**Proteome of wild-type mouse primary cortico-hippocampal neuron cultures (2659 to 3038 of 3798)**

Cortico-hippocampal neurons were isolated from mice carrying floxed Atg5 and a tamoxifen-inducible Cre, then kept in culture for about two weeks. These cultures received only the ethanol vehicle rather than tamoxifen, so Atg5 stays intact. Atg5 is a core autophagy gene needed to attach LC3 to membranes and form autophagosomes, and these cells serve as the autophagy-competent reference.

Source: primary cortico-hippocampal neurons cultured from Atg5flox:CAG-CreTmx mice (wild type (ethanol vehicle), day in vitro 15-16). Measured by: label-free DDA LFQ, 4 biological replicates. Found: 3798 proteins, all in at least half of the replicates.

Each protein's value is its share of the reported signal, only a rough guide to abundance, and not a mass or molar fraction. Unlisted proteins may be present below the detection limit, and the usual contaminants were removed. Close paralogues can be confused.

gene	accession	protein	amount (ppm)	seen_in
Grip1	Q925T6	Glutamate receptor-interacting protein 1	17	3/4
Ctbp2	P56546	C-terminal-binding protein 2	17	4/4
Gucy1a1	Q9ERL9	Guanylate cyclase soluble subunit alpha-1	17	2/4
Prcp	Q7TMR0	Lysosomal Pro-X carboxypeptidase	17	4/4
H2-K1	P01901	H-2 class I histocompatibility antigen, K-B alpha chain	17	3/4
Coq9	Q8K1Z0	Ubiquinone biosynthesis protein COQ9, mitochondrial	17	4/4
Eif2b5	Q8CHW4	Translation initiation factor eIF2B subunit epsilon	17	3/4
Acss1	Q99NB1	Acetyl-coenzyme A synthetase 2-like, mitochondrial	17	3/4
Isyna1	Q9JHU9	Inositol-3-phosphate synthase 1	17	4/4
Golph3	Q9CRA5	Golgi phosphoprotein 3	17	4/4
Braf	P28028	Serine/threonine-protein kinase B-raf	17	3/4
Egfr	Q01279	Epidermal growth factor receptor	17	4/4
Dner	Q8JZM4	Delta and Notch-like epidermal growth factor-related receptor	17	4/4
Dnase1	P49183	Deoxyribonuclease-1	17	3/4
Tbl2	Q9R099	Transducin beta-like protein 2	17	4/4
Ppp1r1b	Q60829	Protein phosphatase 1 regulatory subunit 1B	17	3/4
Plxnc1	Q9QZC2	Plexin-C1	17	3/4
Dhrs7	Q9CXR1	Dehydrogenase/reductase SDR family member 7	17	3/4
Gamt	O35969	Guanidinoacetate N-methyltransferase	17	4/4
Hectd1	Q69ZR2	E3 ubiquitin-protein ligase HECTD1	17	3/4
Wipi2	Q80W47	WD repeat domain phosphoinositide-interacting protein 2	17	3/4
Mrps23	Q8VE22	Small ribosomal subunit protein mS23	17	4/4
Nudcd3	Q8R1N4	NudC domain-containing protein 3	17	3/4
Prxl2b	Q9DB60	Prostamide/prostaglandin F synthase	17	3/4
Lrrc40	Q9CRC8	Leucine-rich repeat-containing protein 40	17	3/4
Pak5	Q8C015	Serine/threonine-protein kinase PAK 5	17	3/4
Cnpy4	Q8BQ47	Protein canopy homolog 4	17	4/4
Abraxas2	Q3TCJ1	BRISC complex subunit Abraxas 2	17	3/4
Camlg	P49070	Guided entry of tail-anchored proteins factor CAMLG	17	4/4
Snx30	Q8CE50	Sorting nexin-30	17	3/4
Cpsf7	Q8BTV2	Cleavage and polyadenylation specificity factor subunit 7	17	3/4
Gtf2i	Q9ESZ8	General transcription factor II-I	17	3/4
Cpox	P36552	Oxygen-dependent coproporphyrinogen-III oxidase, mitochondrial	17	3/4
Mbnl2	Q8C181	Muscleblind-like protein 2	17	4/4
Atg7	Q9D906	Ubiquitin-like modifier-activating enzyme ATG7	17	4/4
Cops7b	Q8BV13	COP9 signalosome complex subunit 7b	17	4/4
Nras	P08556	GTPase NRas	16	3/4
Gng4	P50153	Guanine nucleotide-binding protein G(I)/G(S)/G(O) subunit gamma-4	16	2/4
Plcd1	Q8R3B1	1-phosphatidylinositol 4,5-bisphosphate phosphodiesterase delta-1	16	3/4
Nmral1	Q8K2T1	NmrA-like family domain-containing protein 1	16	4/4
Csk	P41241	Tyrosine-protein kinase CSK	16	4/4
Acsf3	Q3URE1	Malonate--CoA ligase ACSF3, mitochondrial	16	3/4
Exoc6b	A6H5Z3	Exocyst complex component 6B	16	4/4
Nptx1	Q62443	Neuronal pentraxin-1	16	3/4
Lyz2	P08905	Lysozyme C-2	16	3/4
Mon2	Q80TL7	Protein MON2 homolog	16	4/4
Ids	Q08890	Iduronate 2-sulfatase	16	4/4
Agpat1	O35083	1-acyl-sn-glycerol-3-phosphate acyltransferase alpha	16	4/4
Lhpp	Q9D7I5	Phospholysine phosphohistidine inorganic pyrophosphate phosphatase	16	4/4
Bles03	Q8VD62	UPF0696 protein C11orf68 homolog	16	3/4
Stxbp5l	Q5DQR4	Syntaxin-binding protein 5-like	16	2/4
Psmd10	Q9Z2X2	26S proteasome non-ATPase regulatory subunit 10	16	3/4
Gcat	O88986	2-amino-3-ketobutyrate coenzyme A ligase, mitochondrial	16	3/4
Cnn2	Q08093	Calponin-2	16	3/4
Dab2ip	Q3UHC7	Disabled homolog 2-interacting protein	16	3/4
Vps13a	Q5H8C4	Intermembrane lipid transfer protein VPS13A	16	4/4
Trim46	Q7TNM2	Tripartite motif-containing protein 46	16	3/4
Msra	Q9D6Y7	Mitochondrial peptide methionine sulfoxide reductase	16	3/4
Ssr1	Q9CY50	Translocon-associated protein subunit alpha	16	3/4
Sec62	Q8BU14	Translocation protein SEC62	16	4/4
Scai	Q8C8N2	Protein SCAI	16	3/4
Map7d1	A2AJI0	MAP7 domain-containing protein 1	16	4/4
Folh1	O35409	Glutamate carboxypeptidase 2	16	3/4
Chchd2	Q9D1L0	Coiled-coil-helix-coiled-coil-helix domain-containing protein 2	16	4/4
Hid1	Q8R1F6	Protein HID1	16	3/4
Ankrd28	Q505D1	Serine/threonine-protein phosphatase 6 regulatory ankyrin repeat subunit A	16	3/4
Adpgk	Q8VDL4	ADP-dependent glucokinase	16	4/4
Atp2c1	Q80XR2	Calcium-transporting ATPase type 2C member 1	16	3/4
Cdh11	P55288	Cadherin-11	16	4/4
Dynlt3	P56387	Dynein light chain Tctex-type 3	16	4/4
Nxn	P97346	Nucleoredoxin	16	3/4
Gid8	Q9D7M1	Glucose-induced degradation protein 8 homolog	16	4/4
Wasl	Q91YD9	Actin nucleation-promoting factor WASL	16	4/4
Wdr45b	Q9CR39	WD repeat domain phosphoinositide-interacting protein 3	16	4/4
Atrn	Q9WU60	Attractin	16	3/4
Pef1	Q8BFY6	Peflin	16	4/4
Unc13a	Q4KUS2	Protein unc-13 homolog A	15	3/4
Stk25	Q9Z2W1	Serine/threonine-protein kinase 25	15	4/4
Trappc11	B2RXC1	Trafficking protein particle complex subunit 11	15	4/4
Sart3	Q9JLI8	Spliceosome associated factor 3, U4/U6 recycling protein	15	4/4
Atxn1	P54254	Ataxin-1	15	2/4
Prrc1	Q3UPH1	Protein PRRC1	15	4/4
Abca1	P41233	Phospholipid-transporting ATPase ABCA1	15	4/4
Aarsd1	Q3THG9	Alanyl-tRNA editing protein Aarsd1	15	3/4
Ppil1	Q9D0W5	Peptidyl-prolyl cis-trans isomerase-like 1	15	4/4
Galk2	Q68FH4	N-acetylgalactosamine kinase	15	3/4
Ube4a	E9Q735	Ubiquitin conjugation factor E4 A	15	4/4
S100a1	P56565	Protein S100-A1	15	3/4
Mtmr9	Q9Z2D0	Myotubularin-related protein 9	15	4/4
Serpina3n	Q91WP6	Serine protease inhibitor A3N	15	4/4
Myl9	Q9CQ19	Myosin regulatory light polypeptide 9	15	3/4
Fnbp1l	Q8K012	Formin-binding protein 1-like	15	3/4
Get4	Q9D1H7	Golgi to ER traffic protein 4 homolog	15	4/4
Cstf3	Q99LI7	Cleavage stimulation factor subunit 3	15	3/4
Serpini1	O35684	Neuroserpin	15	3/4
Stx16	Q8BVI5	Syntaxin-16	15	4/4
Mrps22	Q9CXW2	Small ribosomal subunit protein mS22	15	4/4
Dnal1	Q05A62	Dynein axonemal light chain 1	15	3/4
Xpot	Q9CRT8	Exportin-T	15	4/4
Pygl	Q9ET01	Glycogen phosphorylase, liver form	15	3/4
Fkbp15	Q6P9Q6	FK506-binding protein 15	15	4/4
Creg1	O88668	Protein CREG1	15	4/4
Panx1	Q9JIP4	Pannexin-1	15	4/4
Ccdc25	Q78PG9	Coiled-coil domain-containing protein 25	15	4/4
Ndufv3	Q8BK30	NADH dehydrogenase [ubiquinone] flavoprotein 3, mitochondrial	15	3/4
Wdr13	Q91V09	WD repeat-containing protein 13	15	2/4
C3	P01027	Complement C3	15	2/4
Trappc4	Q9ES56	Trafficking protein particle complex subunit 4	15	4/4
Sec63	Q8VHE0	Translocation protein SEC63 homolog	15	3/4
Mrpl46	Q9EQI8	Large ribosomal subunit protein mL46	15	4/4
Rae1	Q8C570	mRNA export factor	15	3/4
Jup	Q02257	Junction plakoglobin	15	3/4
Tmod3	Q9JHJ0	Tropomodulin-3	15	4/4
Prmt8	Q6PAK3	Protein arginine N-methyltransferase 8	15	3/4
Gstm6	O35660	Glutathione S-transferase Mu 6	15	2/4
Cyld	Q80TQ2	Ubiquitin carboxyl-terminal hydrolase CYLD	15	3/4
Irf2bpl	Q8K3X4	Probable E3 ubiquitin-protein ligase IRF2BPL	15	3/4
Tenm2	Q9WTS5	Teneurin-2	15	3/4
Ccdc124	Q9D8X2	Coiled-coil domain-containing protein 124	15	3/4
Tmem263	Q9DAM7	Transmembrane protein 263	15	4/4
Tg	O08710	Thyroglobulin	15	4/4
Ei24	Q61070	Etoposide-induced protein 2.4	15	4/4
Tango2	P54797	Transport and Golgi organization 2 homolog	15	3/4
Itgb8	Q0VBD0	Integrin beta-8	15	3/4
Grm7	Q68ED2	Metabotropic glutamate receptor 7	15	3/4
Brcc3	P46737	Lys-63-specific deubiquitinase BRCC36	15	3/4
Aldob	Q91Y97	Fructose-bisphosphate aldolase B	15	3/4
Hopx	Q8R1H0	Homeodomain-only protein	15	4/4
Fstl1	Q62356	Follistatin-related protein 1	15	4/4
Tigar	Q8BZA9	Fructose-2,6-bisphosphatase TIGAR	15	3/4
Nrp1	P97333	Neuropilin-1	14	4/4
Prrc2a	Q7TSC1	Protein PRRC2A	14	3/4
Mecr	Q9DCS3	Enoyl-[acyl-carrier-protein] reductase, mitochondrial	14	4/4
Syne1	Q6ZWR6	Nesprin-1	14	4/4
Hdac6	Q9Z2V5	Protein deacetylase HDAC6	14	3/4
Dock9	Q8BIK4	Dedicator of cytokinesis protein 9	14	3/4
Cacnb1	Q8R3Z5	Voltage-dependent L-type calcium channel subunit beta-1	14	3/4
Scn3b	Q8BHK2	Sodium channel regulatory subunit beta-3	14	4/4
Ermp1	Q3UVK0	Endoplasmic reticulum metallopeptidase 1	14	3/4
H1-4	P43274	Histone H1.4	14	3/4
Ralb	Q9JIW9	Ras-related protein Ral-B	14	3/4
Poglut1	Q8BYB9	Protein O-glucosyltransferase 1	14	4/4
Cfap418	Q3UJP5	Cilia- and flagella-associated protein 418	14	4/4
Cpne2	P59108	Copine-2	14	3/4
Dnajc3	Q91YW3	DnaJ homolog subfamily C member 3	14	3/4
Pabpn1	Q8CCS6	Polyadenylate-binding protein 2	14	4/4
Ociad2	Q9D8W7	OCIA domain-containing protein 2	14	3/4
Acap2	Q6ZQK5	Arf-GAP with coiled-coil, ANK repeat and PH domain-containing protein 2	14	3/4
Lrrc8a	Q80WG5	Volume-regulated anion channel subunit LRRC8A	14	4/4
Nfix	P70257	Nuclear factor 1 X-type	14	3/4
Ubfd1	Q78JW9	Ubiquitin domain-containing protein UBFD1	14	3/4
Pip4p2	Q9CZX7	Type 2 phosphatidylinositol 4,5-bisphosphate 4-phosphatase	14	3/4
Avl9	Q80U56	Late secretory pathway protein AVL9 homolog	14	2/4
Nucks1	Q80XU3	Nuclear ubiquitous casein and cyclin-dependent kinase substrate 1	14	3/4
Vkorc1l1	Q6TEK5	Vitamin K epoxide reductase complex subunit 1-like protein 1	14	4/4
Sorbs3	Q9R1Z8	Vinexin	14	2/4
Fundc2	Q9D6K8	FUN14 domain-containing protein 2	14	3/4
Micu1	Q8VCX5	Calcium uptake protein 1, mitochondrial	14	3/4
Adam10	O35598	Disintegrin and metalloproteinase domain-containing protein 10	14	4/4
Mri1	Q9CQT1	Methylthioribose-1-phosphate isomerase	14	3/4
FAM120A	Q6A0A9	Constitutive coactivator of PPAR-gamma-like protein 1	14	3/4
Ptprf	A2A8L5	Receptor-type tyrosine-protein phosphatase F	14	4/4
Slc4a7	Q8BTY2	Sodium bicarbonate cotransporter 3	14	3/4
Bola1	Q9D8S9	BolA-like protein 1	14	3/4
Ctsc	P97821	Dipeptidyl peptidase 1	14	3/4
Gabbr2	Q80T41	Gamma-aminobutyric acid type B receptor subunit 2	14	2/4
Emc3	Q99KI3	ER membrane protein complex subunit 3	14	3/4
Zpr1	Q62384	Zinc finger protein ZPR1	14	3/4
Mrps5	Q99N87	Small ribosomal subunit protein uS5m	14	4/4
Spock1	Q62288	Testican-1	14	3/4
Fxn	O35943	Frataxin, mitochondrial	14	3/4
Cars2	Q8BYM8	Probable cysteine--tRNA ligase, mitochondrial	14	3/4
Gpt2	Q8BGT5	Alanine aminotransferase 2	14	4/4
Clcn4	Q61418	H(+)/Cl(-) exchange transporter 4	14	3/4
Ttc1	Q91Z38	Tetratricopeptide repeat protein 1	14	3/4
Rmdn1	Q9DCV4	Regulator of microtubule dynamics protein 1	14	3/4
Tpbg	Q9Z0L0	Trophoblast glycoprotein	14	3/4
Pla2g15	Q8VEB4	Lysosomal phospholipase A and acyltransferase	14	4/4
Mcam	Q8R2Y2	Cell surface glycoprotein MUC18	14	4/4
Atrx	Q61687	Transcriptional regulator ATRX	13	2/4
Ada	P03958	Adenosine deaminase	13	2/4
Bhmt	O35490	Betaine--homocysteine S-methyltransferase 1	13	4/4
Luc7l3	Q5SUF2	Luc7-like protein 3	13	3/4
Diras2	Q5PR73	GTP-binding protein Di-Ras2	13	2/4
Mrps9	Q9D7N3	Small ribosomal subunit protein uS9m	13	3/4
Slc30a1	Q60738	Proton-coupled zinc antiporter SLC30A1	13	3/4
Samhd1	Q60710	Deoxynucleoside triphosphate triphosphohydrolase SAMHD1	13	3/4
Xpo5	Q924C1	Exportin-5	13	3/4
Hm13	Q9D8V0	Signal peptide peptidase	13	3/4
Epn2	Q8CHU3	Epsin-2	13	4/4
Comp	Q9R0G6	Cartilage oligomeric matrix protein	13	4/4
Rpap3	Q9D706	RNA polymerase II-associated protein 3	13	3/4
Abcf2	Q99LE6	ATP-binding cassette sub-family F member 2	13	3/4
Daam1	Q8BPM0	Disheveled-associated activator of morphogenesis 1	13	3/4
Ugt8	Q64676	2-hydroxyacylsphingosine 1-beta-galactosyltransferase	13	2/4
Anapc1	P53995	Anaphase-promoting complex subunit 1	13	3/4
Kpna1	Q60960	Importin subunit alpha-5	13	4/4
Lmbrd2	Q8C561	G-protein coupled receptor-associated protein LMBRD2	13	3/4
Slc44a2	Q8BY89	Choline transporter-like protein 2	13	4/4
Tomm20	Q9DCC8	Mitochondrial import receptor subunit TOM20 homolog	13	3/4
Mcee	Q9D1I5	Methylmalonyl-CoA epimerase, mitochondrial	13	4/4
Lactb2	Q99KR3	Endoribonuclease LACTB2	13	4/4
Ldah	Q8BVA5	Lipid droplet-associated hydrolase	13	3/4
Aspscr1	Q8VBT9	Tether containing UBX domain for GLUT4	13	3/4
Vps41	Q5KU39	Vacuolar protein sorting-associated protein 41 homolog	13	4/4
Lmf2	Q8C3X8	Lipase maturation factor 2	13	4/4
Txnrd2	Q9JLT4	Thioredoxin reductase 2, mitochondrial	13	4/4
Islr	Q6GU68	Immunoglobulin superfamily containing leucine-rich repeat protein	13	3/4
Itpk1	Q8BYN3	Inositol-tetrakisphosphate 1-kinase	13	3/4
Gga3	Q8BMI3	ADP-ribosylation factor-binding protein GGA3	13	3/4
Arl6	O88848	ADP-ribosylation factor-like protein 6	13	3/4
Akr1c18	Q8K023	Aldo-keto reductase family 1 member C18	13	3/4
Nudt9	Q8BVU5	ADP-ribose pyrophosphatase, mitochondrial	13	3/4
Psmg1	Q9JK23	Proteasome assembly chaperone 1	13	4/4
Rims1	Q99NE5	Regulating synaptic membrane exocytosis protein 1	13	2/4
Glipr2	Q9CYL5	Golgi-associated plant pathogenesis-related protein 1	13	4/4
Rabggtb	P53612	Geranylgeranyl transferase type-2 subunit beta	13	4/4
Mta2	Q9R190	Metastasis-associated protein MTA2	13	3/4
B3glct	Q8BHT6	Beta-1,3-glucosyltransferase	13	3/4
Amdhd2	Q8JZV7	N-acetylglucosamine-6-phosphate deacetylase	13	3/4
Hars2	Q99KK9	Histidine--tRNA ligase, mitochondrial	13	4/4
Hacd2	Q9D3B1	Very-long-chain (3R)-3-hydroxyacyl-CoA dehydratase 2	13	3/4
Mrps2	Q924T2	Small ribosomal subunit protein uS2m	13	4/4
Armc8	Q9DBR3	Armadillo repeat-containing protein 8	13	3/4
Pnpo	Q91XF0	Pyridoxine-5'-phosphate oxidase	13	3/4
Sez6	Q7TSK2	Seizure protein 6	13	3/4
Lrrc7	Q80TE7	Leucine-rich repeat-containing protein 7	13	4/4
Hddc2	Q3SXD3	5'-deoxynucleotidase HDDC2	13	4/4
Bcs1l	Q9CZP5	Mitochondrial chaperone BCS1	13	3/4
Mrpl45	Q9D0Q7	Large ribosomal subunit protein mL45	13	3/4
Afap1	Q80YS6	Actin filament-associated protein 1	13	3/4
Igfbp3	P47878	Insulin-like growth factor-binding protein 3	13	3/4
Stk38	Q91VJ4	Serine/threonine-protein kinase 38	13	4/4
Steap4	Q923B6	Metalloreductase STEAP4	13	2/4
Hectd3	Q3U487	E3 ubiquitin-protein ligase HECTD3	13	3/4
Adhfe1	Q8R0N6	Hydroxyacid-oxoacid transhydrogenase, mitochondrial	13	4/4
Srgap1	Q91Z69	SLIT-ROBO Rho GTPase-activating protein 1	13	2/4
Maged1	Q9QYH6	Melanoma-associated antigen D1	13	3/4
Efemp1	Q8BPB5	EGF-containing fibulin-like extracellular matrix protein 1	13	4/4
Gopc	Q8BH60	Golgi-associated PDZ and coiled-coil motif-containing protein	13	2/4
Slc39a7	Q31125	Zinc transporter SLC39A7	13	4/4
Fam171b	Q14CH0	Protein FAM171B	12	3/4
Gng7	Q61016	Guanine nucleotide-binding protein G(I)/G(S)/G(O) subunit gamma-7	12	2/4
Gpx8	Q9D7B7	Probable glutathione peroxidase 8	12	4/4
Tubb6	Q922F4	Tubulin beta-6 chain	12	3/4
Rab39b	Q8BHC1	Ras-related protein Rab-39B	12	3/4
Txndc9	Q9CQ79	Thioredoxin domain-containing protein 9	12	3/4
Dhrs4	Q99LB2	Dehydrogenase/reductase SDR family member 4	12	3/4
Abracl	Q4KML4	Costars family protein ABRACL	12	2/4
Tspan14	Q8QZY6	Tetraspanin-14	12	2/4
Hint3	Q9CPS6	Adenosine 5'-monophosphoramidase HINT3	12	4/4
Hbs1l	Q69ZS7	HBS1-like protein	12	3/4
Ranbp2	Q9ERU9	E3 SUMO-protein ligase RanBP2	12	3/4
H2-D1	P01899	H-2 class I histocompatibility antigen, D-B alpha chain	12	4/4
Htra2	Q9JIY5	Serine protease HTRA2, mitochondrial	12	3/4
Cyp20a1	Q8BKE6	Cytochrome P450 20A1	12	3/4
Col2a1	P28481	Collagen alpha-1(II) chain	12	3/4
Nup62	Q63850	Nuclear pore glycoprotein p62	12	4/4
Sec11c	Q9D8V7	Signal peptidase complex catalytic subunit SEC11C	12	4/4
Cacng8	Q8VHW2	Voltage-dependent calcium channel gamma-8 subunit	12	2/4
Smpd2	O70572	Sphingomyelin phosphodiesterase 2	12	4/4
Tmco1	Q921L3	Calcium load-activated calcium channel	12	3/4
Mtmr7	Q9Z2C9	Phosphatidylinositol-3-phosphate phosphatase MTMR7	12	3/4
Gigyf2	Q6Y7W8	GRB10-interacting GYF protein 2	12	4/4
Mark1	Q8VHJ5	Serine/threonine-protein kinase MARK1	12	2/4
Sv2c	Q69ZS6	Synaptic vesicle glycoprotein 2C	12	3/4
Srp9	P49962	Signal recognition particle 9 kDa protein	12	3/4
Htt	P42859	Huntingtin	12	3/4
Elfn2	Q68FM6	Protein phosphatase 1 regulatory subunit 29	12	3/4
Ogn	Q62000	Mimecan	12	4/4
Pir	Q9D711	Pirin	12	3/4
Pex5	O09012	Peroxisomal targeting signal 1 receptor	12	3/4
Ripor1	Q68FE6	Rho family-interacting cell polarization regulator 1	12	3/4
Adck1	Q9D0L4	AarF domain-containing protein kinase 1	12	4/4
Abhd11	Q8K4F5	sn-1-specific diacylglycerol lipase ABHD11	12	3/4
Scamp5	Q9JKD3	Secretory carrier-associated membrane protein 5	12	3/4
Slc25a23	Q6GQS1	Mitochondrial adenyl nucleotide antiporter SLC25A23	12	3/4
Abl2	Q4JIM5	Tyrosine-protein kinase ABL2	12	3/4
Bpgm	P15327	Bisphosphoglycerate mutase	12	4/4
Scn2b	Q56A07	Sodium channel regulatory subunit beta-2	12	2/4
Macroh2a2	Q8CCK0	Core histone macro-H2A.2	12	3/4
Adam23	Q9R1V7	Disintegrin and metalloproteinase domain-containing protein 23	12	3/4
Osbpl10	S4R1M9	Oxysterol-binding protein-related protein 10	12	3/4
Erap1	Q9EQH2	Endoplasmic reticulum aminopeptidase 1	12	4/4
Csdc2	Q91YQ3	Cold shock domain-containing protein C2	12	4/4
Rasgrf2	P70392	Ras-specific guanine nucleotide-releasing factor 2	12	2/4
Mtfr1l	Q9CWE0	Mitochondrial fission regulator 1-like	12	3/4
Synrg	Q5SV85	Synergin gamma	12	3/4
Vps13c	Q8BX70	Intermembrane lipid transfer protein VPS13C	12	3/4
Seh1l	Q8R2U0	Nucleoporin SEH1	12	4/4
Lclat1	Q3UN02	Lysocardiolipin acyltransferase 1	12	3/4
Dennd10	Q9D8N2	DENN domain-containing protein 10	12	3/4
Smu1	Q3UKJ7	WD40 repeat-containing protein SMU1	12	3/4
Aox1	O54754	Aldehyde oxidase 1	12	4/4
Timm22	Q9CQ85	Mitochondrial import inner membrane translocase subunit Tim22	12	4/4
Syt11	Q9R0N3	Synaptotagmin-11	12	4/4
Magi2	Q9WVQ1	Membrane-associated guanylate kinase, WW and PDZ domain-containing protein 2	12	3/4
Zzef1	Q5SSH7	Zinc finger ZZ-type and EF-hand domain-containing protein 1	12	3/4
Slc30a3	P97441	Probable proton-coupled zinc antiporter SLC30A3	12	2/4
Trappc9	Q3U0M1	Trafficking protein particle complex subunit 9	12	3/4
Amt	Q8CFA2	Aminomethyltransferase, mitochondrial	12	3/4
Ppp6r1	Q7TSI3	Serine/threonine-protein phosphatase 6 regulatory subunit 1	12	4/4
Rcc1	Q8VE37	Regulator of chromosome condensation	12	3/4
Lrrc57	Q9D1G5	Leucine-rich repeat-containing protein 57	12	4/4
Appl2	Q8K3G9	DCC-interacting protein 13-beta	11	4/4
Thyn1	Q91YJ3	Thymocyte nuclear protein 1	11	2/4
Cirbp	P60824	Cold-inducible RNA-binding protein	11	3/4
Ptprk	P35822	Receptor-type tyrosine-protein phosphatase kappa	11	3/4
Git2	Q9JLQ2	ARF GTPase-activating protein GIT2	11	4/4
Clybl	Q8R4N0	Citramalyl-CoA lyase, mitochondrial	11	4/4
Chmp3	Q9CQ10	Charged multivesicular body protein 3	11	3/4
Hmgn3	Q9DCB1	High mobility group nucleosome-binding domain-containing protein 3	11	4/4
Fmn2	Q9JL04	Formin-2	11	4/4
Pts	Q9R1Z7	6-pyruvoyl tetrahydrobiopterin synthase	11	3/4
Katnb1	Q8BG40	Katanin p80 WD40 repeat-containing subunit B1	11	3/4
Nherf2	Q9JHL1	Na(+)/H(+) exchange regulatory cofactor NHE-RF2	11	3/4
Cnn1	Q08091	Calponin-1	11	3/4
Tapt1	Q4VBD2	Transmembrane anterior posterior transformation protein 1	11	3/4
Rab9b	Q8BHH2	Ras-related protein Rab-9B	11	2/4
Shank1	D3YZU1	SH3 and multiple ankyrin repeat domains protein 1	11	2/4
Abhd16a	Q9Z1Q2	Phosphatidylserine lipase ABHD16A	11	3/4
Fuom	Q8R2K1	Fucose mutarotase	11	3/4
Brinp1	Q920P3	BMP/retinoic acid-inducible neural-specific protein 1	11	3/4
Lmtk3	Q5XJV6	Serine/threonine-protein kinase LMTK3	11	3/4
Lyrm4	Q8K215	LYR motif-containing protein 4	11	3/4
Soat1	Q61263	Sterol O-acyltransferase 1	11	4/4
Gsdme	Q9Z2D3	Gasdermin-E	11	3/4
Ilvbl	Q8BU33	2-hydroxyacyl-CoA lyase 2	11	3/4
Aldh1a7	O35945	Aldehyde dehydrogenase, cytosolic 1	11	3/4
Hsd17b7	O88736	3-keto-steroid reductase/17-beta-hydroxysteroid dehydrogenase 7	11	3/4
Wdfy3	Q6VNB8	WD repeat and FYVE domain-containing protein 3	11	3/4
Fbxw11/Btrc	Q5SRY7	F-box/WD repeat-containing protein 11	11	2/4
Vps39	Q8R5L3	Vam6/Vps39-like protein	11	4/4
Slmap	Q3URD3	Sarcolemmal membrane-associated protein	11	3/4
Ube2d1	P61080	Ubiquitin-conjugating enzyme E2 D1	11	3/4
Cox17	P56394	Cytochrome c oxidase copper chaperone	11	3/4
Sgtb	Q8VD33	Small glutamine-rich tetratricopeptide repeat-containing protein beta	11	2/4
Rmdn3	Q3UJU9	Regulator of microtubule dynamics protein 3	11	3/4
Lsm3	P62311	U6 snRNA-associated Sm-like protein LSm3	11	4/4
Clpb	Q60649	Mitochondrial disaggregase	11	3/4
Cep170b	Q80U49	Centrosomal protein of 170 kDa protein B	11	2/4
Mrpl13	Q9D1P0	Large ribosomal subunit protein uL13m	11	3/4
Fam120c	Q8C3F2	Constitutive coactivator of PPAR-gamma-like protein 2	11	3/4
Snapin	Q9Z266	SNARE-associated protein Snapin	11	4/4
Grm3	Q9QYS2	Metabotropic glutamate receptor 3	11	3/4
Myo1c	Q9WTI7	Unconventional myosin-Ic	11	3/4
Plch1	Q4KWH5	1-phosphatidylinositol 4,5-bisphosphate phosphodiesterase eta-1	11	3/4
Rab24	P35290	Ras-related protein Rab-24	11	3/4
Prkag1	O54950	5'-AMP-activated protein kinase subunit gamma-1	11	4/4
Kcnma1	Q08460	Calcium-activated potassium channel subunit alpha-1	11	3/4
Celf4	Q7TSY6	CUGBP Elav-like family member 4	11	2/4
Dnajc10	Q9DC23	DnaJ homolog subfamily C member 10	11	4/4
Pofut2	Q8VHI3	GDP-fucose protein O-fucosyltransferase 2	11	3/4
Flad1	Q8R123	FAD synthase	11	3/4
Trappc2	Q9CQP2	Trafficking protein particle complex subunit 2	11	4/4
Nt5c3a	Q9D020	Cytosolic 5'-nucleotidase 3A	11	3/4
Chm	Q9QXG2	Rab proteins geranylgeranyltransferase component A 1	10	3/4
Arhgap44	Q5SSM3	Rho GTPase-activating protein 44	10	2/4
Efnb1	P52795	Ephrin-B1	10	3/4
Ppp6r2	Q8R3Q2	Serine/threonine-protein phosphatase 6 regulatory subunit 2	10	2/4
Mtnd1	P03888	NADH-ubiquinone oxidoreductase chain 1	10	3/4
Necab1	Q8BG18	N-terminal EF-hand calcium-binding protein 1	10	2/4
Anxa11	P97384	Annexin A11	10	2/4
Brsk2	Q69Z98	Serine/threonine-protein kinase BRSK2	10	3/4
Lmnb2	P21619	Lamin-B2	10	4/4
Mrpl38	Q8K2M0	Large ribosomal subunit protein mL38	10	3/4
Oscp1	Q8BHW2	Protein OSCP1	10	4/4
Arhgap39	P59281	Rho GTPase-activating protein 39	10	2/4
Ddr1	Q03146	Epithelial discoidin domain-containing receptor 1	10	2/4
Chmp7	Q8R1T1	Charged multivesicular body protein 7	10	4/4
Pds5b	Q4VA53	Sister chromatid cohesion protein PDS5 homolog B	10	4/4
Psd	Q5DTT2	PH and SEC7 domain-containing protein 1	10	2/4
Ano10	Q8BH79	Anoctamin-10	10	4/4
Wnk2	Q3UH66	Serine/threonine-protein kinase WNK2	10	2/4
Supv3l1	Q80YD1	ATP-dependent RNA helicase SUPV3L1, mitochondrial	10	4/4
Ago2	Q8CJG0	Protein argonaute-2	10	3/4
Coq5	Q9CXI0	2-methoxy-6-polyprenyl-1,4-benzoquinol methylase, mitochondrial	10	3/4
Epha5	Q60629	Ephrin type-A receptor 5	10	3/4
Fut8	Q9WTS2	Alpha-(1,6)-fucosyltransferase	10	3/4
Traf3	Q60803	TNF receptor-associated factor 3	10	3/4